## Arabidopsis thaliana At3g15110 At3g15110

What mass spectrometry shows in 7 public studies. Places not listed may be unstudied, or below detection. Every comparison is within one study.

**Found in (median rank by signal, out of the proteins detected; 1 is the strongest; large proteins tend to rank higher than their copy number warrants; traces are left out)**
- rosette — rank 2200 of 4600 (2 studies, 1800 to 2600)
- whole plant — rank 2800 of 4600 (3 studies, 2600 to 4300)

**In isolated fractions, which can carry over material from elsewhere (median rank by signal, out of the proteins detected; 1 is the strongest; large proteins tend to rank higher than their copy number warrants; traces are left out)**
- shoot, thylakoids — rank 440 of 2600 (1 study)
- leaf, thylakoid membranes — rank 600 of 2000 (1 study)